## Schizosaccharomyces pombe trm9, tRNA (carboxymethyluridine(34)-5-O)-methyltransferase

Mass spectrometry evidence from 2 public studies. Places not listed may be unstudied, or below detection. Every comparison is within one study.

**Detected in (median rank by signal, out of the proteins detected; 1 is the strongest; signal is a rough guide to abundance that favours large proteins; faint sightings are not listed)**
- cultured cells [rank 2500 of 3600 (1 study)]

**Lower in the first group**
- phosphate-free medium for 8 h vs before starvation, in Schizosaccharomyces pombe whole-cell lysates: 1.4-fold
- phosphate-free medium for 12 h vs before starvation, in Schizosaccharomyces pombe whole-cell lysates: 1.5-fold
- phosphate-free medium for 24 h vs before starvation, in Schizosaccharomyces pombe whole-cell lysates: 1.9-fold